PK3, non-specific serine/threonine protein kinase, Arabidopsis thaliana

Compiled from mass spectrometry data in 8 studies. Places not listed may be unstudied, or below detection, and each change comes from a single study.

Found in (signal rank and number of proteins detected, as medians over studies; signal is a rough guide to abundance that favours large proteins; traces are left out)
  whole plant | no. 3400 of 10000 (1 study)
  seed | no. 3200 of 7800 (1 study)
  root | no. 2600 of 4800 (1 study)
  seedling | no. 2700 of 4400 (2 studies, 2100 to 3200)
  mature pollen | no. 2500 of 3700 (1 study)

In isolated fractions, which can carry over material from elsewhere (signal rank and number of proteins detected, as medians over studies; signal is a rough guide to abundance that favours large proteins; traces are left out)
  cell suspension culture, soluble fraction | no. 900 of 6000 (1 study)

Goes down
  seeds of Arabidopsis thaliana accession Cvi-0 vs seeds of Arabidopsis thaliana accession Col-0; Cvi-0 vs Col-0, imbibed seeds, monosomal fraction: 2.3x (n=3)
  seeds of Arabidopsis thaliana accession Cvi-0 vs seeds of Arabidopsis thaliana accession Col-0; Cvi-0 vs Col-0, imbibed seeds, polysomal fraction: 3x (n=3)